Title: Thioredoxin reductase (trxB) in Streptomyces coelicolor

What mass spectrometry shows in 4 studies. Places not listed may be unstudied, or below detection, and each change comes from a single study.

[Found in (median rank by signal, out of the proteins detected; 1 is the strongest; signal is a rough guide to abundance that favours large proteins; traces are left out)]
  cultured cells	no. 280 of 1900 (4 studies, 140 to 420)

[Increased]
  strain 2H1I vs wild type, in Streptomyces coelicolor colonies grown on SFM agar: 2.4× (n=3)
  strain 9H1A vs wild type, in Streptomyces coelicolor colonies grown on SFM agar: 1.9× (n=3)